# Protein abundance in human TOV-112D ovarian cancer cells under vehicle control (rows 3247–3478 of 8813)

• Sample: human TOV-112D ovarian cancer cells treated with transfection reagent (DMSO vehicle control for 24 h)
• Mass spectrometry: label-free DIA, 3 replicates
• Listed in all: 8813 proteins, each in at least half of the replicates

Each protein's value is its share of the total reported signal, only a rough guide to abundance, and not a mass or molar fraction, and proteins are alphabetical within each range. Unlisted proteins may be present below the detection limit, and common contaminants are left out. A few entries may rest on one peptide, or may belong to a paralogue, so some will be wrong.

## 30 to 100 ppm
• AAR2 (Protein AAR2 homolog) [Q9Y312]
• ADAT3 (Probable inactive tRNA-specific adenosine deaminase-like protein 3) [Q96EY9]
• AGPAT5 (1-acyl-sn-glycerol-3-phosphate acyltransferase epsilon) [Q9NUQ2]
• AKT1S1 (Proline-rich AKT1 substrate 1) [Q96B36]
• APOOL (MICOS complex subunit MIC27) [Q6UXV4]
• ARL6IP6 (ADP-ribosylation factor-like protein 6-interacting protein 6) [Q8N6S5]
• ARRB2 (Beta-arrestin-2) [P32121]
• ASH1L (Histone-lysine N-methyltransferase ASH1L) [Q9NR48]
• ATAD2 (ATPase family AAA domain-containing protein 2) [Q6PL18]
• ATRX (Transcriptional regulator ATRX) [P46100]
• BABAM2 (BRISC and BRCA1-A complex member 2) [Q9NXR7]
• BPTF (Nucleosome-remodeling factor subunit BPTF) [Q12830]
• CASK (Peripheral plasma membrane protein CASK) [O14936]
• CD68 (Macrosialin) [P34810]
• CDK17 (Cyclin-dependent kinase 17) [Q00537]
• CGGBP1 (CGG triplet repeat-binding protein 1) [Q9UFW8]
• CHMP7 (Charged multivesicular body protein 7) [Q8WUX9]
• DIDO1 (Death-inducer obliterator 1) [Q9BTC0]
• EIF2B5 (Translation initiation factor eIF2B subunit epsilon) [Q13144]
• EMC10 (ER membrane protein complex subunit 10) [Q5UCC4]
• ERGIC3 (Endoplasmic reticulum-Golgi intermediate compartment protein 3) [Q9Y282]
• EXOSC1 (Exosome complex component CSL4) [Q9Y3B2]
• FLCN (Folliculin) [Q8NFG4]
• GINS1 (DNA replication complex GINS protein PSF1) [Q14691]
• GRIPAP1 (GRIP1-associated protein 1) [Q4V328]
• HLA-H (Putative HLA class I histocompatibility antigen, alpha chain H) [P01893]
• HSDL1 (Inactive hydroxysteroid dehydrogenase-like protein 1) [Q3SXM5]
• L3HYPDH (Trans-3-hydroxy-L-proline dehydratase) [Q96EM0]
• MAD1L1 (Mitotic spindle assembly checkpoint protein MAD1) [Q9Y6D9]
• MAVS (Mitochondrial antiviral-signaling protein) [Q7Z434]
• MRPL16 (Large ribosomal subunit protein uL16m) [Q9NX20]
• NCOA1 (Nuclear receptor coactivator 1) [Q15788]
• NF1 (Neurofibromin) [P21359]
• NT5C3A (Cytosolic 5'-nucleotidase 3A) [Q9H0P0]
• NUMBL (Numb-like protein) [Q9Y6R0]
• OSBPL11 (Oxysterol-binding protein-related protein 11) [Q9BXB4]
• P4HA2 (Prolyl 4-hydroxylase subunit alpha-2) [O15460]
• PDXK (Pyridoxal kinase) [O00764]
• PHYH (Phytanoyl-CoA dioxygenase, peroxisomal) [O14832]
• POLE4 (DNA polymerase epsilon subunit 4) [Q9NR33]
• POLR1F (DNA-directed RNA polymerase I subunit RPA43) [Q3B726]
• PTP4A2 (Protein tyrosine phosphatase type IVA 2) [Q12974]
• PUS7 (Pseudouridylate synthase 7 homolog) [Q96PZ0]
• RABGGTB (Geranylgeranyl transferase type-2 subunit beta) [P53611]
• RBBP6 (E3 ubiquitin-protein ligase RBBP6) [Q7Z6E9]
• RNASET2 (Ribonuclease T2) [O00584]
• RNF181 (E3 ubiquitin-protein ligase RNF181) [Q9P0P0]
• RPP30 (Ribonuclease P protein subunit p30) [P78346]
• RPS6KA1 (Ribosomal protein S6 kinase alpha-1) [Q15418]
• SCAMP2 (Secretory carrier-associated membrane protein 2) [O15127]
• SDF2 (Stromal cell-derived factor 2) [Q99470]
• SEZ6L2 (Seizure 6-like protein 2) [Q6UXD5]
• SIGMAR1 (Sigma non-opioid intracellular receptor 1) [Q99720]
• SKIC3 (Superkiller complex protein 3) [Q6PGP7]
• SLC35A4 (SLC35A4 upstream open reading frame protein) [L0R6Q1]
• SPOUT1 (28S rRNA (uridine-N(3))-methyltransferase) [Q5T280]
• SRPK2 (SRSF protein kinase 2) [P78362]
• STAG1 (Cohesin subunit SA-1) [Q8WVM7]
• SURF1 (Surfeit locus protein 1) [Q15526]
• TAF9B (Transcription initiation factor TFIID subunit 9B) [Q9HBM6]
• THOC7 (THO complex subunit 7) [Q6I9Y2]
• TMBIM1 (Protein lifeguard 3) [Q969X1]
• TOX4 (TOX high mobility group box family member 4) [O94842]
• UBAP2 (Ubiquitin-associated protein 2) [Q5T6F2]
• USP24 (Ubiquitin carboxyl-terminal hydrolase 24) [Q9UPU5]
• USP48 (Ubiquitin carboxyl-terminal hydrolase 48) [Q86UV5]
• VRK2 (Serine/threonine-protein kinase VRK2) [Q86Y07]
• XXYLT1 (Xyloside xylosyltransferase 1) [Q8NBI6]

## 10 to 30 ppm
• ABHD3 (Phospholipase ABHD3) [Q8WU67]
• ADPGK (ADP-dependent glucokinase) [Q9BRR6]
• ALG1 (Chitobiosyldiphosphodolichol beta-mannosyltransferase) [Q9BT22]
• AMFR (E3 ubiquitin-protein ligase AMFR) [Q9UKV5]
• ANAPC1 (Anaphase-promoting complex subunit 1) [Q9H1A4]
• AP4M1 (AP-4 complex subunit mu-1) [O00189]
• APEX2 (DNA-(apurinic or apyrimidinic site) endonuclease 2) [Q9UBZ4]
• ASH2L (Set1/Ash2 histone methyltransferase complex subunit ASH2) [Q9UBL3]
• ATF7IP (Activating transcription factor 7-interacting protein 1) [Q6VMQ6]
• ATP6V0C (V-type proton ATPase 16 kDa proteolipid subunit c) [P27449]
• BABAM1 (BRISC and BRCA1-A complex member 1) [Q9NWV8]
• BAG5 (BAG family molecular chaperone regulator 5) [Q9UL15]
• BCL2L13 (Bcl-2-like protein 13) [Q9BXK5]
• BORCS7 (BLOC-1-related complex subunit 7) [Q96B45]
• BROX (BRO1 domain-containing protein BROX) [Q5VW32]
• CBR3 (Carbonyl reductase [NADPH] 3) [O75828]
• CCDC12 (Coiled-coil domain-containing protein 12) [Q8WUD4]
• CCDC51 (Mitochondrial potassium channel) [Q96ER9]
• CCZ1B/CCZ1 (Vacuolar fusion protein CCZ1 homolog B) [P86790]
• CENPF (Centromere protein F) [P49454]
• CHCHD10 (Coiled-coil-helix-coiled-coil-helix domain-containing protein 10, mitochondrial) [Q8WYQ3]
• CHURC1 (Protein Churchill) [Q8WUH1]
• CLIP1 (CAP-Gly domain-containing linker protein 1) [P30622]
• COMMD2 (COMM domain-containing protein 2) [Q86X83]
• CORO7 (Coronin-7) [P57737]
• CRYZL1 (Quinone oxidoreductase-like protein 1) [O95825]
• CWF19L1 (CWF19-like protein 1) [Q69YN2]
• DDAH1 (N(G),N(G)-dimethylarginine dimethylaminohydrolase 1) [O94760]
• DDHD1 (Phospholipase DDHD1) [Q8NEL9]
• DHRS4 (Dehydrogenase/reductase SDR family member 4) [Q9BTZ2]
• DHX29 (ATP-dependent RNA helicase DHX29) [Q7Z478]
• DNAJB12 (DnaJ homolog subfamily B member 12) [Q9NXW2]
• DNAJB4 (DnaJ homolog subfamily B member 4) [Q9UDY4]
• DNTTIP1 (Deoxynucleotidyltransferase terminal-interacting protein 1) [Q9H147]
• DPY19L1 (Protein C-mannosyl-transferase DPY19L1) [Q2PZI1]
• ELP5 (Elongator complex protein 5) [Q8TE02]
• EML1 (Echinoderm microtubule-associated protein-like 1) [O00423]
• ENPP4 (Bis(5'-adenosyl)-triphosphatase ENPP4) [Q9Y6X5]
• EPS15L1 (Epidermal growth factor receptor substrate 15-like 1) [Q9UBC2]
• EXOSC8 (Exosome complex component RRP43) [Q96B26]
• FARP1 (FERM, ARHGEF and pleckstrin domain-containing protein 1) [Q9Y4F1]
• FIS1 (Mitochondrial fission 1 protein) [Q9Y3D6]
• GLMN (Glomulin) [Q92990]
• GMPPA (Mannose-1-phosphate guanylyltransferase regulatory subunit alpha) [Q96IJ6]
• GNPAT (Dihydroxyacetone phosphate acyltransferase) [O15228]
• GOSR2 (Golgi SNAP receptor complex member 2) [O14653]
• GPATCH4 (G patch domain-containing protein 4) [Q5T3I0]
• GPN1 (GPN-loop GTPase 1) [Q9HCN4]
• GUSB (Beta-glucuronidase) [P08236]
• HINT3 (Adenosine 5'-monophosphoramidase HINT3) [Q9NQE9]
• HOXB4 (Homeobox protein Hox-B4) [P17483]
• HSBP1 (Heat shock factor-binding protein 1) [O75506]
• IQGAP3 (Ras GTPase-activating-like protein IQGAP3) [Q86VI3]
• ITCH (E3 ubiquitin-protein ligase Itchy homolog) [Q96J02]
• ITPK1 (Inositol-tetrakisphosphate 1-kinase) [Q13572]
• KANK2 (KN motif and ankyrin repeat domain-containing protein 2) [Q63ZY3]
• KGD4 (Alpha-ketoglutarate dehydrogenase component 4) [P82909]
• L2HGDH (L-2-hydroxyglutarate dehydrogenase, mitochondrial) [Q9H9P8]
• LAGE3 (EKC/KEOPS complex subunit LAGE3) [Q14657]
• LCLAT1 (Lysocardiolipin acyltransferase 1) [Q6UWP7]
• LRRC20 (Leucine-rich repeat-containing protein 20) [Q8TCA0]
• LTN1 (E3 ubiquitin-protein ligase listerin) [O94822]
• LYRM4 (LYR motif-containing protein 4) [Q9HD34]
• LYRM7 (Complex III assembly factor LYRM7) [Q5U5X0]
• MAGT1 (Dolichyl-diphosphooligosaccharide--protein glycosyltransferase subunit MAGT1) [Q9H0U3]
• MAP1S (Microtubule-associated protein 1S) [Q66K74]
• MARK3 (MAP/microtubule affinity-regulating kinase 3) [P27448]
• MCAT (Malonyl-CoA-acyl carrier protein transacylase, mitochondrial) [Q8IVS2]
• MDC1 (Mediator of DNA damage checkpoint protein 1) [Q14676]
• MED17 (Mediator of RNA polymerase II transcription subunit 17) [Q9NVC6]
• MED20 (Mediator of RNA polymerase II transcription subunit 20) [Q9H944]
• METTL3 (N(6)-adenosine-methyltransferase catalytic subunit METTL3) [Q86U44]
• METTL9 (Protein-L-histidine N-pros-methyltransferase) [Q9H1A3]
• MFN1 (Mitofusin-1) [Q8IWA4]
• MINDY3 (Ubiquitin carboxyl-terminal hydrolase MINDY-3) [Q9H8M7]
• MINPP1 (Multiple inositol polyphosphate phosphatase 1) [Q9UNW1]
• MITF (Microphthalmia-associated transcription factor) [O75030]
• MKLN1 (Muskelin) [Q9UL63]
• MPHOSPH6 (M-phase phosphoprotein 6) [Q99547]
• MPRIP (Myosin phosphatase Rho-interacting protein) [Q6WCQ1]
• NAGLU (Alpha-N-acetylglucosaminidase) [P54802]
• NCAPG2 (Condensin-2 complex subunit G2) [Q86XI2]
• NDUFAF7 (Protein arginine methyltransferase NDUFAF7, mitochondrial) [Q7L592]
• NEMF (Ribosome quality control complex subunit NEMF) [O60524]
• NFYC (Nuclear transcription factor Y subunit gamma) [Q13952]
• NPC1 (NPC intracellular cholesterol transporter 1) [O15118]
• NSD2 (Histone-lysine N-methyltransferase NSD2) [O96028]
• NT5C2 (Cytosolic purine 5'-nucleotidase) [P49902]
• NUBP2 (Cytosolic Fe-S cluster assembly factor NUBP2) [Q9Y5Y2]
• NUDCD3 (NudC domain-containing protein 3) [Q8IVD9]
• NUDT4 (Diphosphoinositol polyphosphate phosphohydrolase 2) [Q9NZJ9]
• NVL (Nuclear valosin-containing protein-like) [O15381]
• OBI1 (ORC ubiquitin ligase 1) [Q5W0B1]
• OS9 (Protein OS-9) [Q13438]
• OXA1L (Mitochondrial inner membrane protein OXA1L) [Q15070]
• PAAT (ATPase PAAT) [Q9H8K7]
• PARP2 (Poly [ADP-ribose] polymerase 2) [Q9UGN5]
• PCNP (PEST proteolytic signal-containing nuclear protein) [Q8WW12]
• PDLIM4 (PDZ and LIM domain protein 4) [P50479]
• PEX19 (Peroxisomal biogenesis factor 19) [P40855]
• PHC2 (Polyhomeotic-like protein 2) [Q8IXK0]
• PHKB (Phosphorylase b kinase regulatory subunit beta) [Q93100]
• PHPT1 (14 kDa phosphohistidine phosphatase) [Q9NRX4]
• PIR (Pirin) [O00625]
• PLCG1 (1-phosphatidylinositol 4,5-bisphosphate phosphodiesterase gamma-1) [P19174]
• PPIE (Peptidyl-prolyl cis-trans isomerase E) [Q9UNP9]
• PPIL2 (RING-type E3 ubiquitin-protein ligase PPIL2) [Q13356]
• PPP1R14A (Protein phosphatase 1 regulatory subunit 14A) [Q96A00]
• PPP2R1B (Serine/threonine-protein phosphatase 2A 65 kDa regulatory subunit A beta isoform) [P30154]
• PPP4R2 (Serine/threonine-protein phosphatase 4 regulatory subunit 2) [Q9NY27]
• PPWD1 (Peptidylprolyl isomerase domain and WD repeat-containing protein 1) [Q96BP3]
• PRIM2 (DNA primase large subunit) [P49643]
• PRKCD (Protein kinase C delta type) [Q05655]
• PRKCI (Protein kinase C iota type) [P41743]
• QSOX2 (Sulfhydryl oxidase 2) [Q6ZRP7]
• RAB33A (Ras-related protein Rab-33A) [Q14088]
• RAB9A (Ras-related protein Rab-9A) [P51151]
• RABGEF1 (Rab5 GDP/GTP exchange factor) [Q9UJ41]
• RACGAP1 (Rac GTPase-activating protein 1) [Q9H0H5]
• RALBP1 (RalA-binding protein 1) [Q15311]
• RB1CC1 (RB1-inducible coiled-coil protein 1) [Q8TDY2]
• RBM15B (Putative RNA-binding protein 15B) [Q8NDT2]
• RBM27 (RNA-binding protein 27) [Q9P2N5]
• RIOX1 (Ribosomal oxygenase 1) [Q9H6W3]
• SCYL1 (N-terminal kinase-like protein) [Q96KG9]
• SFMBT1 (Scm-like with four MBT domains protein 1) [Q9UHJ3]
• SFSWAP (Splicing factor, suppressor of white-apricot homolog) [Q12872]
• SMAD4 (Mothers against decapentaplegic homolog 4) [Q13485]
• SMC6 (Structural maintenance of chromosomes protein 6) [Q96SB8]
• SMG8 (Nonsense-mediated mRNA decay factor SMG8) [Q8ND04]
• SNF8 (Vacuolar-sorting protein SNF8) [Q96H20]
• SNX17 (Sorting nexin-17) [Q15036]
• SPAG5 (Sperm-associated antigen 5) [Q96R06]
• SUPT4H1 (Transcription elongation factor SPT4) [P63272]
• TAF3 (Transcription initiation factor TFIID subunit 3) [Q5VWG9]
• TCIRG1 (V-type proton ATPase 116 kDa subunit a 3) [Q13488]
• TERF2IP (Telomeric repeat-binding factor 2-interacting protein 1) [Q9NYB0]
• TJAP1 (Tight junction-associated protein 1) [Q5JTD0]
• TMEM128 (Transmembrane protein 128) [Q5BJH2]
• TMEM131L (Transmembrane protein 131-like) [A2VDJ0]
• TNKS1BP1 (182 kDa tankyrase-1-binding protein) [Q9C0C2]
• TRIM3 (Tripartite motif-containing protein 3) [O75382]
• TRIM65 (E3 ubiquitin-protein ligase TRIM65) [Q6PJ69]
• TRMT2A (tRNA (uracil-5-)-methyltransferase homolog A) [Q8IZ69]
• TTC27 (Tetratricopeptide repeat protein 27) [Q6P3X3]
• UBE2J1 (Ubiquitin-conjugating enzyme E2 J1) [Q9Y385]
• UBR3 (E3 ubiquitin-protein ligase UBR3) [Q6ZT12]
• UBR7 (Putative E3 ubiquitin-protein ligase UBR7) [Q8N806]
• UBXN7 (UBX domain-containing protein 7) [O94888]
• UFSP2 (Ufm1-specific protease 2) [Q9NUQ7]
• UPF2 (Regulator of nonsense transcripts 2) [Q9HAU5]
• VARS2 (Valine--tRNA ligase, mitochondrial) [Q5ST30]
• VPS11 (Vacuolar protein sorting-associated protein 11 homolog) [Q9H270]
• VPS18 (Vacuolar protein sorting-associated protein 18 homolog) [Q9P253]
• VPS35L (VPS35 endosomal protein-sorting factor-like) [Q7Z3J2]
• WAC (WW domain-containing adapter protein with coiled-coil) [Q9BTA9]
• WDR89 (WD repeat-containing protein 89) [Q96FK6]
• XYLB (Xylulose kinase) [O75191]
• ZC3H18 (Zinc finger CCCH domain-containing protein 18) [Q86VM9]
• ZC3H8 (Zinc finger CCCH domain-containing protein 8) [Q8N5P1]
• ZCCHC3 (Zinc finger CCHC domain-containing protein 3) [Q9NUD5]
• ZDHHC20 (Palmitoyltransferase ZDHHC20) [Q5W0Z9]
• ZNF219 (Zinc finger protein 219) [Q9P2Y4]
• ZNRD2 (Protein ZNRD2) [O60232]